== RCJMB04_9n22 (UBC core domain-containing protein), Gallus gallus ==

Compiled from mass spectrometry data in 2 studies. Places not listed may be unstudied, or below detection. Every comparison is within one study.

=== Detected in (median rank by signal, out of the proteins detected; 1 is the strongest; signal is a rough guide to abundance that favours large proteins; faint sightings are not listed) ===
• breast muscle; rank 230 of 1300 (1 study)
• chondrogenic micromass culture; rank 560 of 5900 (1 study)

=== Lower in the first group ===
• day 15 vs day 1 of chondrogenic culture [chondrogenic micromass cultures from chicken embryonic limb bud chondroprogenitor cells]: 3.4× (n=3)
• day 6 vs day 1 of chondrogenic culture [chondrogenic micromass cultures from chicken embryonic limb bud chondroprogenitor cells]: 3× (n=3)